ADSSL1 Adenylosuccinate synthetase isozyme 1, Gallus gallus [F1NVD4]

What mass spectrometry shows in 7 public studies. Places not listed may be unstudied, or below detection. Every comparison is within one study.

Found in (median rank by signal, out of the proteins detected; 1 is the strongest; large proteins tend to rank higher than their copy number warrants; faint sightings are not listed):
breast muscle [no. 120 of 1300 (1 study)]
midbrain [no. 1900 of 5800 (1 study)]
DT40 cells [no. 2200 of 6100 (1 study)]
bursa of Fabricius (Gallus gallus with Reticuloendotheliosis virus) [no. 2200 of 5600 (1 study)]

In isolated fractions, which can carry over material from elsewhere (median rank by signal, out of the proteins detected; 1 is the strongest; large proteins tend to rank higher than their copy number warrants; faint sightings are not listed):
pectoralis major muscle, sarcoplasmic reticulum [no. 260 of 1700 (1 study)]

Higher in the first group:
day 15 vs day 1 of chondrogenic culture — chondrogenic micromass cultures from chicken embryonic limb bud chondroprogenitor cells — 5.5x (n=3)
day 6 vs day 1 of chondrogenic culture — chondrogenic micromass cultures from chicken embryonic limb bud chondroprogenitor cells — 2.9x (n=3)

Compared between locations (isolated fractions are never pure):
migrasomes (collagen) vs cell body — Gallus gallus embryo cells — 2x lower (n=3)
migrasomes (trypsin) vs cell body — Gallus gallus embryo cells — 2.3x lower (n=2)